**Cerebral endothelial cell adhesion molecule (cercam), Danio rerio**

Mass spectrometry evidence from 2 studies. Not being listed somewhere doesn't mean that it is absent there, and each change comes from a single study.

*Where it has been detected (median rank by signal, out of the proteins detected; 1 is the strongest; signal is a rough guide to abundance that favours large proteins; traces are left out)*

PAC2 cells [no. 2400 of 6400 (1 study)]
larval trunk [no. 2500 of 5700 (1 study)]

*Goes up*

zebrafish PAC2 embryonic cell line cultured cells | day 28 (late stationary phase) vs day 4 (early exponential phase) | 1.9x (n=3)
zebrafish PAC2 embryonic cell line cultured cells | day 18 (early stationary phase) vs day 7 (mid-exponential phase) | 1.5x (n=3)